OVOL2 Transcription factor Ovo-like 2, Homo sapiens

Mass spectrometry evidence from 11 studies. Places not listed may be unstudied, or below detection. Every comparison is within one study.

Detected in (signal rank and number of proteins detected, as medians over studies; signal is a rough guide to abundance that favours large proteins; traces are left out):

- SK-MEL-28 cells  #7500 of 11000 (1 study)

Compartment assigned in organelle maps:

- nucleus  NCI-H1568 cells, NCI-H727 cells

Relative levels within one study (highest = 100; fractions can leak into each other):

- HCC1569 cells 100, HCC70 cells 74, SK-BR-3 cells 74, HCC1187 cells 65, down to HCC1954 cells 38

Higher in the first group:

- 10 mM FAC with copper vs untreated — human Huh7 hepatoma cells — 1.8× (n=4)
- large cell neuroendocrine carcinoma vs adenocarcinoma — early-stage non-small cell lung cancer tumours — 1.5× (n=10)

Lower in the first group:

- gefitinib (48 h) vs untreated, both with BCL6 siRNA — human A431 epidermoid carcinoma cells — 1.5× (n=3)
- gefitinib-resistant HCC827/GR vs parental HCC827 — human HCC827 lung adenocarcinoma cells — quantified only in HCC827 parental (n=3)
- compound T (48 h) vs DMSO — human NCI-H660 cells — 2× (n=3)
- 10-fold excess cysteine vs complete medium (24 h) — human SKBR3 cells — 1.8× (n=3)

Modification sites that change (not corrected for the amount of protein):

- S269 phosphorylation (Q9BRP0): tamoxifen-resistant (TAMR) vs parental, both serum-starved and unstimulated — human MCF7 breast cancer cells — 4.3× lower (n=3)
- S269 phosphorylation (Q9BRP0): LB-100 (4 µM, 12 h) vs untreated — human SW-480 colorectal adenocarcinoma cells — 2.1× lower (n=4)